Chlamydomonas reinhardtii CHLRE_06g280650v5 Uncharacterized protein

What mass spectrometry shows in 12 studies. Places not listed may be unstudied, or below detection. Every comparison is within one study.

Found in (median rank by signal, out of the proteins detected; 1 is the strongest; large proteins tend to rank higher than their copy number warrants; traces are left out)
* cultured cells — rank 1100 of 2700 (9 studies, middle half 1000 to 1300)

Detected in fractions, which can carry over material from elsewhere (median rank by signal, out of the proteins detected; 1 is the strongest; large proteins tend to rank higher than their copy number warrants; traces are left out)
* thylakoids, BN-PAGE gel region — rank 230 of 820 (1 study)
* cultured cells, thylakoid membranes — rank 310 of 1300 (1 study)

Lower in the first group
* very low CO2 (24 h) vs high CO2, in wild type — Chlamydomonas reinhardtii CC-4349 cells grown photoautotrophically — 1.6× (n=6)

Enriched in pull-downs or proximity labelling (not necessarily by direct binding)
* uL5c-HA pull-down vs untagged control, both after 15 min at 40 °C — anti-HA pull-downs of plastid ribosomes (uL5c-HA) from Chlamydomonas reinhardtii CC-1690 cells vs anti-HA pull-downs from Chlamydomonas reinhardtii CC-1690 cells without HA-tagged protein — 4.4× (n=3)